== Synapsin-1 (SYN1) in Sus scrofa ==

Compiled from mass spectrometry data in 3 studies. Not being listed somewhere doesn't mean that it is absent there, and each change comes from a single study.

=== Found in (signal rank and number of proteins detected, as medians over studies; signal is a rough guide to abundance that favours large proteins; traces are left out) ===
• cerebral cortex: #35 of 4600 (1 study)
• caudate nucleus: #70 of 5100 (1 study)
• cerebral cortex: #7 of 44 (1 study)
• pituitary gland: #1300 of 6400 (1 study)